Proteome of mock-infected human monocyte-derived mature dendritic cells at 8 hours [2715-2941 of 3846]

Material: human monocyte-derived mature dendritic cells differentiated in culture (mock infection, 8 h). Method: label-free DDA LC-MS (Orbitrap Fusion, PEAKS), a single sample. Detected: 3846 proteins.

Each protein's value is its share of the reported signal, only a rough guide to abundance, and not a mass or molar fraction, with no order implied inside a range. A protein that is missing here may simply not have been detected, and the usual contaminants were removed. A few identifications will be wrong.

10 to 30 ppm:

AAR2
ABCC1
ACADSB
ACOT8
ADD3
ADGRB2
AFTPH
AGL
ALDH3B1
ANKHD1
APAF1
ARID1A
ATP11C
ATP6V0A2
ATXN10
ATXN2
BDH1
BIN1
BIVM-ERCC5
BUD31
CASP8
CBFB
CCDC50
CCM2
CD1A
CD2BP2
CD99L2
CDK11A
CDKN1A
CHCHD3
CLPTM1
CNOT9
COG2
COG3
COMMD3
COMMD6
COMMD7
COPS7B
CREB1
CRTAP
CRYBG1
CTNND1
CTR9
DBT
DCAF11
DCHS2
DCPS
DDX19A
DENND10
DIDO1
DYSF
EBP
EIF1AD
EMC7
ENPP4
EPB41
ERC1
EXOC8
FAF1
FAH
FAM98A
FBXL18
FBXO30
FBXO7
FCGRT
FCHSD1
FEN1
FHL1
FN3KRP
GABPA
GADD45GIP1
GALK2
GAR1
GBP4
GDE1
GNPAT
GOLT1B
GPAT4
GRK2
H1-0
HAAO
hCG_1984214
HDAC3
HSPBP1
INIP
ITGB7
KIAA0513
LDAH
LEMD3
LILRB2
LUZP1
LXN
MADD
MAOB
MAP2K3
MAP3K20
MAPK9
MAPRE2
MARK2
MFN2
MGAT2
MICALL1
MKRN1
MLST8
MPST
MRPL11
MRPL13
MRPL44
MRPL54
MT-ND1
MVK
MYCBP2
MYD88
NCOA5
NELFA
NELFE
NEMF
NENF
NHP2
NMRK1
NRP1
NUDCD2
NUDT3
NUDT4
NUMB
NUP153
NUP205
NUP214
NUP43
NUP85
NXF1
OPTN
OSBPL3
OTULIN
PAN3
PAPSS1
PARVB
PDHX
PDS5A
PFKFB2
PGM3
PI4KA
PIN4
PLEKHA5
PLEKHF2
PLXNA1
PNPT1
POLR2A
PPFIBP1
PPIG
PPIL4
PPP3R1
PPT1
PPTC7
PRCC
PRP4K
PRPF3
PRPF38A
PSIP1
PSMG1
PSTPIP1
PTPN9
PUDP
QARS1
RAB20
RAB2B
RAD50
RANBP10
RETSAT
RHBDF2
RIPK1
ROCK1
RUNX1
SAP30BP
SFXN1
SH2B3
SIL1
SIN3A
SLC25A12
SLC25A35
SLC27A4
SLIT1
SLMAP
SMARCC2
SMCHD1
SMG9
SNX18
SPAST
SRPK2
STAU1
STK39
SYNRG
SYVN1
TAB2
TAF10
TBC1D15
TBCE
TFCP2
THOC2
THOC6
TLR8
TMED8
TMPIT
TMUB1
TMX4
TNFAIP8L2
TP53I3
TRAPPC12
TRIM26
TRIM4
TXNDC9
UBE2H
UBE4B
UBXN4
USP25
VDAC3
VPS45
VPS51
WDR48
XPO5
XXYLT1
YPEL5
ZC3H15
ZC3H4
ZMAT2
ZMIZ1
ZNFX1